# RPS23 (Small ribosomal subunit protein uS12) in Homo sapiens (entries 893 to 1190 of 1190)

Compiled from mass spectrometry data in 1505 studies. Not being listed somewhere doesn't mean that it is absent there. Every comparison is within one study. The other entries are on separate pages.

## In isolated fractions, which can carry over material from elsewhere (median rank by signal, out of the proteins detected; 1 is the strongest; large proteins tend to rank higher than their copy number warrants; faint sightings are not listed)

- K562 cells, extracellular vesicles [rank 160 of 1700 (2 studies, 100 to 230)]
- C91/PL cells, virions (Homo sapiens with Human T-lymphotropic virus 1) [rank 180 of 2100 (1 study)]
- T128 cells, cell surface [rank 220 of 2800 (1 study)]
- melanoma cells, 40S ribosomal subunits [rank 92 of 460 (1 study)]
- myeloma plasma cells, cell surface [rank 200 of 2000 (1 study)]
- HEK293 cells, nucleoplasm [rank 250 of 3400 (1 study)]
- fibroblasts, ribosomes [rank 89 of 400 (1 study)]
- NCI-H358 tumoroids, extracellular matrix extract [rank 230 of 2500 (1 study)]
- MM.1S cells, cell surface [rank 250 of 2900 (1 study)]
- HEK293T cells, SDS-insoluble fraction [rank 78 of 280 (1 study)]
- engineered vascular tissue, soluble extract [rank 430 of 8100 (1 study)]
- 16HBE14o- cells, microvesicles (Homo sapiens with Mycobacteroides abscessus) [rank 340 of 4500 (1 study)]
- MDA-MB-231 cells, cytosol [rank 330 of 4200 (1 study)]
- lung, insoluble fraction [rank 190 of 1400 (1 study)]
- foreskin fibroblasts, nucleus [rank 340 of 4500 (1 study)]
- MCF7 cells, cytosol [rank 150 of 810 (1 study)]
- UL3 cells, acid-soluble proteins [rank 97 of 340 (1 study)]
- iPSC-derived astrocytes, extracellular vesicles (Homo sapiens with JC polyomavirus) [rank 320 of 3600 (1 study)]
- KE-37 cells, centrosomes [rank 290 of 3000 (1 study)]
- MCF7 cells, extracellular vesicles [rank 280 of 2600 (1 study)]
- HEK293F cells, nucleus [rank 400 of 5100 (1 study)]
- MDA-MB-231 cells, membranes [rank 360 of 4300 (1 study)]
- HEK293 cells, cytosol [rank 330 of 3500 (1 study)]
- 16HBE14o- cells, extracellular vesicles [rank 160 of 830 (1 study)]
- MDA-MB-231 cells, nucleus [rank 390 of 4600 (1 study)]
- SH-SY5Y cells, extracellular neuromelanin-like granules [rank 250 of 1900 (1 study)]
- AMO-1 cells, cell surface [rank 300 of 2600 (3 studies, 150 to 310)]
- PANC-1 cells, cell surface [rank 220 of 1400 (1 study)]
- NCCIT cells, membranes [rank 340 of 3400 (1 study)]
- monocyte-derived macrophages, cell surface [rank 180 of 890 (1 study)]
- BEAS-2B cells, nucleus [rank 370 of 3600 (1 study)]
- HEK293 cells, exported nanoparticle-condensate complexes [rank 310 of 2500 (1 study)]
- RL95-2 cells, extracellular vesicles [rank 240 of 1400 (1 study)]
- liver, microsomes [rank 390 of 3800 (1 study)]
- rhabdomyosarcoma cells, membranes [rank 420 of 4500 (1 study)]
- HL-60 cells, nucleus [rank 280 of 1900 (1 study)]
- Caco-2 cells, culture medium [rank 290 of 2000 (1 study)]
- frontal cortex, sarkosyl-insoluble fraction [rank 300 of 2100 (1 study)]
- fibroblasts, nucleus (Homo sapiens with Murine respirovirus) [rank 540 of 6600 (1 study)]
- substantia nigra, neuromelanin granules [rank 280 of 1800 (1 study)]
- HEK293F cells, cytosol [rank 360 of 2900 (1 study)]
- CD4+ T cells, extracellular vesicles [rank 210 of 1000 (1 study)]
- pancreatic cancer stem cells, culture medium [rank 260 of 1400 (1 study)]
- MOLM-14 cells, extracellular vesicles [rank 370 of 2800 (1 study)]
- U2OS cells, mitochondria-enriched membranes [rank 440 of 3900 (1 study)]
- HEK293 cells, extracellular vesicles [rank 190 of 770 (1 study)]
- breast cancer bone metastatic cells, Dact1 condensates [rank 230 of 1100 (1 study)]
- blood plasma, extracellular vesicles [rank 200 of 790 (2 studies, 130 to 270)]
- RT4 cells, amyloid fraction [rank 260 of 1300 (1 study)]
- induced pluripotent stem cells, mitochondria-enriched membranes [rank 420 of 3300 (1 study)]
- HEK293T cells, microsomes [rank 590 of 6400 (1 study)]
- fibroblasts, nucleus [rank 600 of 6600 (1 study)]
- umbilical vein endothelial cells, mitochondria [rank 400 of 2900 (1 study)]
- fibroblasts, mitochondria-enriched membranes [rank 410 of 3100 (1 study)]
- C-33 A cells, cytoplasm [rank 360 of 2300 (1 study)]
- HEK293F cells, microsomes [rank 440 of 3500 (1 study)]
- MRC-5 cells, membranes [rank 400 of 2800 (1 study)]
- LAPC-4 cells, extracellular vesicles [rank 570 of 5600 (1 study)]
- Huh7 cells, cytoplasm [rank 580 of 5700 (1 study)]
- K562 cells, mitochondria soluble fraction [rank 360 of 2200 (1 study)]
- cingulate gyrus, sarkosyl-insoluble fraction [rank 260 of 1100 (1 study)]
- pancreatic stellate cells, culture medium [rank 360 of 2100 (1 study)]
- NLF cells, plasma membrane [rank 520 of 4300 (1 study)]
- myoblasts, membranes [rank 430 of 3000 (1 study)]
- MDA-MB-231 cells, extracellular vesicles [rank 350 of 1900 (2 studies, 78 to 620)]
- pancreatic cancer cells, culture medium [rank 290 of 1300 (1 study)]
- A549 cells, early endosomes (Homo sapiens with Influenza A virus) [rank 690 of 7400 (1 study)]
- iPSC-derived astrocytes, extracellular vesicles [rank 490 of 3600 (1 study)]
- Expi293F cells, extracellular vesicles [rank 440 of 2900 (1 study)]
- HaCaT cells, culture medium [rank 300 of 1300 (1 study)]
- SH-SY5Y cells, plasma membrane [rank 560 of 4600 (1 study)]
- HCT116 cells, cytoplasm [rank 470 of 3200 (1 study)]
- U2OS cells, chromatin [rank 500 of 3600 (2 studies, 220 to 770)]
- HD-MB03 cells, nucleus [rank 390 of 2200 (1 study)]
- U2OS cells, nucleus [rank 400 of 2300 (2 studies, 130 to 680)]
- MEG-01 cells, secretome [rank 420 of 2300 (1 study)]
- kidney organoids, cellular fraction [rank 560 of 4100 (1 study)]
- K562 cells, mitochondria insoluble fraction [rank 460 of 2700 (1 study)]
- HCT116 cells, nucleus [rank 530 of 3500 (3 studies, 420 to 700)]
- BJ fibroblasts, protein aggregates [rank 350 of 1500 (1 study)]
- circulating angiogenic cells, culture medium [rank 300 of 1100 (1 study)]
- KG-1a cells, SMA-resistant membranes [rank 470 of 2700 (1 study)]
- HEK293 cells, mitochondria [rank 530 of 3100 (4 studies, 510 to 560)]
- PANC-1 cells, extracellular vesicles [rank 480 of 2500 (1 study)]
- SU-DHL-5 cells, chromatin [rank 560 of 3400 (1 study)]
- breast fibroblasts, extracellular vesicles [rank 330 of 1100 (1 study)]
- NBL-S cells, plasma membrane [rank 670 of 4800 (1 study)]
- U2OS cells, mitochondrial membranes [rank 590 of 3600 (1 study)]
- NCI-H358 cells in decellularized lung scaffold, extracellular matrix extract (Homo sapiens with Rattus norvegicus) [rank 540 of 3000 (1 study)]
- cerebral cortex, microvessels [rank 770 of 6100 (1 study)]
- brain microvascular endothelial cells, extracellular vesicles (Homo sapiens with Escherichia coli) [rank 340 of 1200 (1 study)]
- MIA PaCa-2 cells, membranes [rank 480 of 2300 (1 study)]
- PLB-985 cells, extracellular vesicles (Homo sapiens with Aspergillus fumigatus) [rank 390 of 1500 (1 study)]
- ARPE-19 cells, late endosomes [rank 500 of 2400 (1 study)]
- Man-13 embryonic stem cells, culture medium [rank 500 of 2300 (1 study)]
- AGS cells, extracellular vesicles [rank 400 of 1400 (1 study)]
- glioblastoma cells, mitochondria-associated membranes [rank 910 of 7500 (1 study)]
- MIA PaCa-2 cells, cell surface [rank 390 of 1300 (1 study)]
- LoVo cells, extracellular vesicles [rank 470 of 2000 (1 study)]
- HL-60 cells, SMA-resistant membranes [rank 390 of 1400 (1 study)]
- HEK293T cells, FUS droplets [rank 520 of 2400 (1 study)]
- liver, low-speed pellet [rank 640 of 3600 (1 study)]
- induced pluripotent stem cells, culture medium [rank 430 of 1600 (1 study)]
- PLB-985 cells, extracellular vesicles [rank 420 of 1500 (1 study)]
- HCT116 cells, membranes [rank 670 of 3800 (1 study)]
- HIPEC cells, extracellular vesicles (Homo sapiens with Human betaherpesvirus 5) [rank 530 of 2300 (1 study)]
- fetal cortex cerebroids, soluble ECM fraction [rank 590 of 2800 (1 study)]
- HEK293 cells, soluble fraction [rank 740 of 4200 (1 study)]
- brain microvascular endothelial cells, extracellular vesicles [rank 540 of 2200 (2 studies, 430 to 650)]
- U937 cells, culture medium [rank 530 of 2100 (1 study)]
- HCT116 cells, extracellular vesicles [rank 500 of 1800 (1 study)]
- RPE1 cells, chromatin [rank 790 of 4600 (1 study)]
- ARPE-19 cells, early endosomes [rank 590 of 2600 (1 study)]
- pancreatic stellate cells, cell surface [rank 490 of 1800 (1 study)]
- fetal cortex cerebroids, cellular CHAPS-soluble fraction [rank 620 of 2700 (1 study)]
- iPSC-derived motor neurons, synaptosomes [rank 690 of 3300 (1 study)]
- Jurkat cells, extracellular vesicles [rank 670 of 3100 (2 studies, 430 to 900)]
- colorectal cancer cell lines, culture medium [rank 780 of 4100 (1 study)]
- HF-TERT fibroblasts, cell surface (Homo sapiens with human cytomegalovirus) [rank 500 of 1700 (1 study)]
- HIPEC cells, extracellular vesicles [rank 580 of 2200 (1 study)]
- MOLM-13 cells, mitochondria [rank 560 of 2100 (1 study)]
- virions (Human betaherpesvirus 5 with Homo sapiens) [rank 590 of 2300 (2 studies, 370 to 820)]
- pancreatic cancer cell lines, culture medium [rank 800 of 4100 (1 study)]
- H1299 cells, nuclear inclusions [rank 730 of 3300 (1 study)]
- HT-29 cells, extracellular vesicles [rank 620 of 2300 (1 study)]
- cancer-associated fibroblasts, culture medium [rank 840 of 4100 (1 study)]
- fibroblasts, cytosol [rank 1000 of 6100 (1 study)]
- angular gyrus, sarkosyl-insoluble fraction [rank 830 of 4000 (1 study)]
- MCF10A cells, extracellular vesicles [rank 600 of 2100 (1 study)]
- HEK293T cells, mitochondria [rank 710 of 2800 (2 studies, 620 to 790)]
- HAP1 cells, mitochondria [rank 700 of 2700 (1 study)]
- fibroblasts, cytosol (Homo sapiens with Murine respirovirus) [rank 1000 of 5900 (1 study)]
- SK-N-BE(2)-C cells, plasma membrane [rank 970 of 4900 (1 study)]
- lung adenocarcinoma cell lines, membranes [rank 650 of 2200 (1 study)]
- SiHa cells, cytoplasm [rank 640 of 2200 (1 study)]
- lung cancer cell lines, culture medium [rank 900 of 4100 (1 study)]
- iPSC-derived astrocytes, culture medium [rank 790 of 3100 (1 study)]
- K562 cells, NP-40-soluble fraction [rank 1000 of 5400 (1 study)]
- KBM-7 cells, chromatin [rank 820 of 3200 (1 study)]
- A549 cells, late endosomes (Homo sapiens with Influenza A virus) [rank 1200 of 7200 (1 study)]
- Huh7 cells, nucleus [rank 990 of 4200 (1 study)]
- Caco-2 cells, membranes [rank 780 of 2600 (1 study)]
- PC-3 cells, extracellular vesicles [rank 930 of 3600 (1 study)]
- spinal cord, synaptoneurosomes [rank 1200 of 5500 (1 study)]
- IMR-5 cells, plasma membrane [rank 1100 of 4500 (1 study)]
- neuroblastoma xenograft, plasma membrane [rank 1100 of 4400 (1 study)]
- bronchial epithelial cells, mucus [rank 1200 of 4000 (1 study)]
- SK-N-AS cells, plasma membrane [rank 1300 of 4400 (1 study)]
- metastatic melanoma tissue, extracellular vesicles [rank 1800 of 6000 (1 study)]

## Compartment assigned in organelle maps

- ribosome [Flp-In 293 cells, U2OS cells, SGBS adipocytes, THP-1 cells, iNeurons, CFBE41o- cells]

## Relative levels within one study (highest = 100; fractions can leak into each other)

- BEL-1 cells cell surface 100, TOM-1 cells cell surface 73, SUP-B15 cells cell surface 72, KOPN-8 cells cell surface 59, down to BV-173 cells cell surface 32
- SD-1 cells 100, EOL-1 cells 73, U-937 cells 61, SET-2 cells 58, down to OCI-AML3 cells 39
- SU.86.86 cells 100, KYSE-270 cells 80, TT cells 23, COR-L24 cells 22
- PNT2 cells membranes 100, SK-BR-3 cells membranes 59, Caco-2 cells membranes 15
- MKN cells 100, NUGC cells 40
- pelvis 100, vertebra 76, skull 35
- stromal vascular fraction 100, adipocytes 53, white adipose tissue 48
- MIA PaCa-2 cells 100, SW1990 cells 98, HPAC cells 72, PANC-1 cells 66, down to AsPC-1 cells 43
- pancreatic stellate cells 100, PANC-1 and stellate cell co-culture 22, PANC-1 cells 18
- pancreatic stellate cells 100, PANC-1 and stellate cell co-culture 33, PANC-1 cells 29
- bone marrow reticulocytes 100
- fractions of neural stem cells: cytosol 100, whole 81, nucleus 40
- fractions of HEK293T cells: microsomes 100, REEP5-positive ER membrane vesicles 49, whole 29
- fractions of HEK293T cells: microsomes 100, SEC61b-positive ER membrane vesicles 25, whole 22
- fractions of MDA-MB-231 cells: small extracellular vesicles 100, blebbisomes 60, motile vesicles 52, large extracellular vesicles 35

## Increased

- human 22Rv1 prostate cancer cells vs human RWPE-1 benign prostate epithelial cells; 22Rv1 prostate cancer cells vs benign RWPE-1 cells, both in MEM: 1.7-fold (n=3)
- primary B cells isolated from human peripheral blood and cultured; EBV infection (2 days) vs uninfected: 1.9-fold (n=3)
- primary B cells isolated from human peripheral blood and cultured; EBV infection (4 days) vs uninfected: 1.6-fold (n=3)
- primary B cells isolated from human peripheral blood and cultured; EBV infection (7 days) vs uninfected: 1.5-fold (n=3)
- primary B cells isolated from human peripheral blood and cultured; EBV infection (14 days) vs uninfected: 1.4-fold (n=3)
- primary B cells isolated from human peripheral blood and cultured; EBV infection (28 days) vs uninfected: 1.3-fold (n=3)
- primary chronic lymphocytic leukemia B cells from peripheral blood of patients, cultured ex vivo; 48 h after BCR stimulation vs before stimulation: 1.8-fold (n=6)
- primary chronic lymphocytic leukemia B cells from peripheral blood of patients, cultured ex vivo; 96 h after BCR stimulation vs before stimulation: 8.1-fold (n=6)
- colon tissue from colorectal cancer patients; colorectal cancer tumor vs adjacent normal tissue: 1.6-fold (n=45)
- human SH-SY5Y cells differentiated into sensory-like neurons; cAmbly vs untreated: 1.7-fold (n=5)
- urea-soluble insoluble fraction of human HEK293 cells transfected with huntingtin exon 1 constructs; Httex1 72Q vs Httex1 16Q: 2.7-fold (n=3)
- human HEK293T cells; MG132 vs DMSO in cysteine-free medium: 1.7-fold (n=4)
- hepatic progenitor cells (day 9 of differentiation) derived from human embryonic stem cells; HNF4A SUMO consensus motif mutant (K365R, D367A) vs wild type, at day 9: 1.7-fold (n=4)
- immature hepatocytes (day 16 of differentiation) derived from human embryonic stem cells; HNF4A DNA-binding domain deletion vs wild type, at day 16: 1.6-fold (n=4)
- human Huh7 hepatoma cells; MERS-CoV infection (24 h) vs mock: 1.5-fold (n=3)
- small extracellular vesicles from the supernatant of human iPSC-derived astrocytes; JC polyomavirus infection (day 14) vs mock infection: 1.6-fold (n=4)
- small extracellular vesicles from the supernatant of human iPSC-derived astrocytes; JC polyomavirus infection (day 21) vs mock infection: 2.2-fold (n=4)
- small extracellular vesicles from the supernatant of human iPSC-derived astrocytes; JC polyomavirus infection (day 28) vs mock infection: 1.9-fold (n=4)
- human NGN3-inducible iPSC-derived neurons (NGN3m line) differentiated in culture; day 1 vs day 0 of doxycycline-induced NGN3 differentiation: 3.7-fold (n=3)
- human NGN3-inducible iPSC-derived neurons (NGN3m line) differentiated in culture; day 3 vs day 0 of doxycycline-induced NGN3 differentiation: 2.1-fold (n=3)
- RIPA-insoluble protein fraction of human liver tissue; severe alcohol-related hepatitis vs healthy liver: 2-fold (n=11)
- human LM3 hepatocellular carcinoma cells; MALAT1 knockdown vs negative control: 4.8-fold (n=3)
- laser-microdissected cells from FFPE lymph node tissue of a patient with composite lymphoma; classical Hodgkin lymphoma cells vs small lymphocytic lymphoma cells: 2.3-fold (n=4, technical repeats)
- WHO grade I meningioma tumour tissue from patients; formalin-fixed paraffin-embedded vs fresh frozen preservation: 4.7-fold (n=8)
- human induced pluripotent stem cell-derived retinal pigment epithelium monolayers; 48 h after enzymatic dissociation vs undissociated monolayer: 1.5-fold (n=3)
- skin biopsies of human volunteers and psoriasis patients; psoriatic lesional skin vs healthy skin: 1.5-fold (n=5)
- skin biopsies of human volunteers and psoriasis patients; lesional vs normally looking skin of psoriasis patients: 1.7-fold (n=5)
- formalin-fixed paraffin-embedded soft tissue sarcoma tumours from patients; leiomyosarcoma vs undifferentiated pleomorphic sarcoma: 1.7-fold (n=10)
- in vitro stimulated primary human T cells; chronic vs acute stimulation at day 6: 1.9-fold (n=3)
- culture supernatant of human U937 cells; IDN-6556 added to TNF plus Smac mimetic (7 h): 3.3-fold (n=4)

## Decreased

- extracellular vesicles isolated from human amniotic fluid; term vs second trimester gestation: 2.3-fold (n=6)
- brain organoids derived from human induced pluripotent stem cells; prototypic OROV BeAn infection vs mock: 2.1-fold (n=3)
- chronically stimulated human primary CD8+ T cells expanded in culture; TWS119 (7 µmol/L) vs DMSO: 3.7-fold (n=3)
- human cerebral organoids derived from stem cells; day 25 vs day 0 of differentiation: 1.5-fold (n=4)
- human cerebral organoids derived from stem cells; day 43 vs day 0 of differentiation: 1.8-fold (n=4)
- human cerebral organoids derived from stem cells; day 70 vs day 0 of differentiation: 2-fold (n=4)
- human cerebral organoids derived from stem cells; day 120 vs day 0 of differentiation: 1.9-fold (n=4)
- conditioned basal media from primary human coronary artery smooth muscle cells; L37AY40A mutant anastellin (30 µM, 24 h) vs untreated: quantified only in control (n=3)
- 10-week cortical organoids differentiated from human induced pluripotent stem cells vs human induced pluripotent stem cells (UCLiOO017-A-1 line); cortical organoids (IDMA medium) vs undifferentiated iPSCs: 1.8-fold (n=3)
- 10-week cortical organoids differentiated from human induced pluripotent stem cells vs human induced pluripotent stem cells (UCLiOO017-A-1 line); cortical organoids (BrainPhys medium) vs undifferentiated iPSCs: 1.8-fold (n=3)
- cultured human cells; FBL knockdown vs scrambled control, 96 h: 1.4-fold (n=3)
- cultured human cells; STM METTL3 inhibitor vs DMSO: 1.4-fold (n=4)
- normal human dermal fibroblasts cultured in vitro; conversion into adipocyte-like cells vs non-converted fibroblasts: 1.6-fold (n=6)
- microdissected parenchymal regions of pancreas from pancreatic ductal adenocarcinoma patients; neoplastic parenchyma vs histologically healthy acinar parenchyma: 2.3-fold (n=9)
- patient-derived GNS166 glioma stem cells cultured as adherent neural stem cell cultures; 5 µM FRB44 vs untreated: 1.7-fold (n=4)
- patient-derived GNS166 glioma stem cells cultured as adherent neural stem cell cultures; 5 µM FRB56 vs untreated: 1.5-fold (n=4)
- crude chromatin fraction of human HEK293 cells; heat shock vs control: 1.7-fold (n=3)
- CD34-positive hematopoietic stem cells from mobilized peripheral blood of healthy donors, expanded in vitro; 14 days on 2D polystyrene vs day 0: 1.6-fold (n=4)
- CD34-positive hematopoietic stem cells from mobilized peripheral blood of healthy donors, expanded in vitro; 14 days on 3D PDMS scaffolds vs day 0: 1.9-fold (n=4)
- laser-microdissected hippocampal neurons (CA1 and subiculum) from post-mortem human brain; tangle-bearing neurons from Alzheimer's disease vs control neurons: 12-fold (n=11)
- human HMC3 microglial cells; Torin2 (24 h) vs DMSO: 1.5-fold (n=3)
- human Huh7 hepatoma cells; SARS-CoV infection (48 h) vs mock: 1.3-fold (n=3)
- polysomes isolated from human Huh7 cells; poliovirus (3 h) vs mock: 3.6-fold (n=3)
- polysomes isolated from human Huh7 cells; poliovirus (4 h) vs mock: 3-fold (n=3)
- human imBMEP-A immortalized bone marrow erythroid progenitor cells; day 7 vs day 0 of differentiation: 2.5-fold (n=8)
- induced hepatocytes differentiated from human iPSCs in culture vs human induced pluripotent stem cells; induced hepatocytes vs iPSCs, both control: 2.4-fold (n=5)
- H9 human embryonic stem cells differentiating into induced neurons by NGN2 induction; day 2 vs day 0 of neuronal differentiation: 1.4-fold (n=2)
- H9 human embryonic stem cells differentiating into induced neurons by NGN2 induction; day 4 vs day 0 of neuronal differentiation: 1.8-fold (n=2)
- H9 human embryonic stem cells differentiating into induced neurons by NGN2 induction; day 6 vs day 0 of neuronal differentiation: 2-fold (n=2)
- H9 human embryonic stem cells differentiating into induced neurons by NGN2 induction; day 8 vs day 0 of neuronal differentiation: 2.1-fold (n=2); this study has 2 more such comparisons
- human iPSC-derived NGN2-induced glial-free excitatory neurons (igNeurons) differentiated from iPSCs; 9 days of differentiation vs undifferentiated iPSCs: 4.5-fold (n=3)
- human iPSC-derived NGN2-induced glial-free excitatory neurons (igNeurons) differentiated from iPSCs; day 40 neurons vs undifferentiated iPSCs: 7.3-fold (n=3)
- human iPSC-derived cells carrying doxycycline-inducible NGN2, cultured feeder-free; day 7 of neuronal induction vs undifferentiated iPSCs: 1.9-fold (n=3)
- human iPSC-derived cells carrying doxycycline-inducible NGN2, cultured feeder-free; day 14 of neuronal induction vs undifferentiated iPSCs: 1.9-fold (n=3)
- human induced pluripotent stem cells differentiated into keratinocytes in culture; day 17 of differentiation vs day 0: 1.7-fold (n=5)
- human NGN3-inducible iPSC-derived neurons (NGN3m line) differentiated in culture; day 5 vs day 3 of doxycycline-induced NGN3 differentiation: 1.8-fold (n=3)
- human Ff-I01 iPSCs differentiated into hepatocyte-like cells in 2D culture; day 7 of differentiation vs day 0 iPSCs: 1.6-fold (n=3)
- human Ff-I01 iPSCs differentiated into hepatocyte-like cells in 2D culture; day 13 of differentiation vs day 0 iPSCs: 1.5-fold (n=3)
- human Ff-I01 iPSCs differentiated into hepatocyte-like cells in 2D culture; day 17 of differentiation vs day 0 iPSCs: 2.1-fold (n=2)
- human Ff-I01 iPSCs differentiated into hepatocyte-like cells in 2D culture; day 21 of differentiation vs day 0 iPSCs: 1.6-fold (n=3)
- immortalized human KM155C25 skeletal muscle satellite cells; differentiation day 1 (24 h) vs proliferating myoblasts (day -1): 1.5-fold (n=3)
- immortalized human KM155C25 skeletal muscle satellite cells; differentiation day 2 (48 h) vs proliferating myoblasts (day -1): 1.5-fold (n=3)
- immortalized human KM155C25 skeletal muscle satellite cells; differentiation day 3 (72 h) vs proliferating myoblasts (day -1): 1.9-fold (n=3)
- immortalized human KM155C25 skeletal muscle satellite cells; differentiation day 4 (96 h) vs proliferating myoblasts (day -1): 1.9-fold (n=3)
- human LUHMES cells differentiated towards neurons in culture; day 15 of differentiation vs day 0, wild type: 2.7-fold (n=3)
- human MCF7 breast cancer cells; STARD7 shRNA knockdown vs control shRNA: 1.7-fold (n=3)
- human MDA-MB-231 breast cancer cells; palbociclib (7 days) vs DMSO, in serum-containing medium: 1.5-fold (n=2)
- human MDA-MB-231 breast cancer cells vs human MCF-10A breast epithelial cells; MDA-MB-231 triple-negative breast cancer cells vs non-tumorigenic MCF-10A cells: 1.7-fold (n=9)
- human MDA-MB-231 triple-negative breast cancer cells; radioresistant vs parental (radiosensitive): 1.6-fold (n=3)
- extracellular vesicles secreted by human MOLM-14 acute myeloid leukemia cells; 100 nM crenolanib vs DMSO control: 2.1-fold (n=3)
- extracellular vesicles secreted by human MOLM-14 acute myeloid leukemia cells; 10 nM crenolanib plus 50 nM HPI-1 vs DMSO control: 2.1-fold (n=3)
- surface proteins of human monocyte-derived macrophages differentiated in culture from CD14+ blood monocytes; interferon gamma (M1 polarisation) vs M-CSF-only control: 1.6-fold (n=2)
- iPSC-derived neural stem cells from human donors; 3D neurosphere culture vs 2D monolayer culture: 1.4-fold (n=5)
- 3D neural stem cell spheroids derived from human SBAD2 iPSCs by neural induction vs human SBAD2 induced pluripotent stem cells; day 21 neural stem cells vs day 0 iPSCs: 2.7-fold (n=5)
- formalin-fixed paraffin-embedded pancreas tissue from people; acinar cell carcinoma vs normal: 1.6-fold (n=9)
- formalin-fixed paraffin-embedded pancreas tissue from people; pancreatic ductal adenocarcinoma vs normal: 3.8-fold (n=9)
- human PaTu-8902 pancreatic cancer cells; 500 nM brequinar (7 days) vs DMSO: 1.6-fold (n=3)
- human PaTu-8902 pancreatic cancer cells; 5 uM brequinar (7 days) vs DMSO: 2.5-fold (n=3)
- human PaTu-8988T pancreatic cancer cells; 5 uM brequinar (24 h) vs DMSO: 1.4-fold (n=3)
- human ReNcell neural stem cells differentiated into neurons; day 8 vs day 0 of neuronal induction, 2D culture: 1.5-fold (n=2)
- human ReNcell neural stem cells differentiated into neurons; day 18 vs day 0 of neuronal induction, 2D culture: 1.6-fold (n=2)
- human ReNcell neural stem cells differentiated into neurons; day 18 vs day 0 of neuronal induction, 3D culture: 1.4-fold (n=2)
- human SH-SY5Y neuroblastoma cells; retinoic acid in 10% FBS for 6 days vs undifferentiated: 1.8-fold (n=3)
- human SH-SY5Y neuroblastoma cells; retinoic acid then retinoic acid plus TPA in 10% FBS for 6 days vs undifferentiated: 1.9-fold (n=3)
- human SH-SY5Y neuroblastoma cells; retinoic acid in 3% FBS for 6 days vs undifferentiated: 1.9-fold (n=3)
- human SH-SY5Y neuroblastoma cells; retinoic acid then retinoic acid plus TPA in 3% FBS for 6 days vs undifferentiated: 1.6-fold (n=3)
- patient-derived SU-DIPGXIII diffuse midline glioma cells; FB23-2 (8 µM, 24 h) vs DMSO: 1.8-fold (n=3)
- postoperative abdominal drain fluid from patients after pancreatic surgery; postoperative leakage vs no leakage, day 3 after surgery: 2.1-fold (n=14)
- culture supernatant of human U937 cells; TNF plus Smac mimetic plus IDN-6556 (3 h) vs untreated: 2.3-fold (n=4)
- human U937 promonocytic cells; DON plus prostratin vs untreated: 1.3-fold (n=3)
- tissue-engineered human veins; reconditioning with whole blood vs decellularized: 1.3-fold (n=15)
- human WPMY-1 prostate stromal cells; miR-141 overexpression vs scrambled control: 2-fold (n=3)

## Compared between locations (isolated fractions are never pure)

- Homo sapiens A549 cells; late vs early endosomes, infected without amphotericin B: 1.7-fold lower (n=3)
- Homo sapiens; primary adipocytes vs stromal vascular fraction: 1.7-fold lower (n=7)
- Homo sapiens cardiac progenitor cells extracellular vesicles; P1 subpopulation vs unfractionated bulk sEVs: 2.5-fold lower (n=4)
- small extracellular vesicles from human cardiac progenitor cell cultures, SEC-separated; P1 vs P2 subpopulation: 2.3-fold lower (n=4)
- Homo sapiens CD4+ T cells; nucleus vs cytosol, resting cells: 2-fold lower (n=3)
- Homo sapiens CD4+ T cells; membrane/organelle fraction vs cytosol, resting cells: 2.4-fold lower (n=3)
- Homo sapiens cultured cells; nucleus vs cytoplasm in mock-infected cells: 1.7-fold higher (n=4)
- Homo sapiens; cultured fibroblasts vs cultured keratinocytes: 2.2-fold higher (n=5)
- conditioned medium of human DiFi colorectal cancer cells; supermeres vs extracellular vesicle pellet, 2D culture: 4.2-fold lower (n=3)
- conditioned medium of human DiFi colorectal cancer cells; supermeres vs extracellular vesicle pellet, 3D culture: quantified only in EV pellet 3D (n=3)
- Homo sapiens; fibroblasts vs iPSCs: 1.4-fold lower (n=3)
- Homo sapiens; foreskin fibroblasts vs HS980 embryonic stem cells: 1.3-fold lower (n=3)
- FFPE IDH-wild-type glioblastoma tissue sections; yellow vs red HAVOC partition: 2-fold lower (n=3)
- Homo sapiens HEK293F cells; nuclear fraction vs cytoplasmic fraction: 2.3-fold lower (n=4)
- human HEK293T cells expressing cleavable epitope-tagged REEP5; microsomes vs cell lysate: 3.3-fold higher (n=3)
- human HEK293T cells expressing cleavable epitope-tagged SEC61b; microsomes vs cell lysate: 4.4-fold higher (n=3)
- Homo sapiens; MCF-7 vs HEK293 cells: 1.6-fold lower (n=3)
- extracellular vesicles from human MDA-MB-231 breast cancer cells; MoVes vs small EVs: 1.8-fold lower (n=3)
- human neural stem cells; nucleus vs whole cell input: 2-fold lower (n=4)
- human neural stem cells; nucleus vs cytosol: 2.5-fold lower (n=4)
- Homo sapiens; islets vs exocrine tissue, non-pregnant: 2-fold lower (n=6)
- Homo sapiens; PC3 vs 22RV1 cells, both vehicle controls in full medium: 2.9-fold higher (n=2)
- Homo sapiens; SCC-25 cells vs HSC-6 cells: 1.6-fold higher (n=3)
- Homo sapiens; skull vs pelvis: 2.6-fold lower (n=15)
- Homo sapiens; skull vs vertebra: 2.1-fold lower (n=15)
- human SW480 colorectal cancer cells; small extracellular vesicles vs cell lysate: 7.1-fold lower (n=3)
- human SW480 colorectal cancer cells; large extracellular vesicles vs cell lysate: 7.7-fold lower (n=3)
- human SW620 colorectal cancer cells; small extracellular vesicles vs cell lysate: 54-fold lower (n=3)
- human SW620 colorectal cancer cells; large extracellular vesicles vs cell lysate: 9.5-fold lower (n=3)
- Homo sapiens; whole adipose tissue vs stromal vascular fraction: 1.6-fold lower (n=7)

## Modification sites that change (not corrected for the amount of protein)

- K135 ubiquitination (diGly remnant on lysine) (P62266): human SH-SY5Y cells; CCNF knockout vs wild type: 1.6-fold lower (n=4)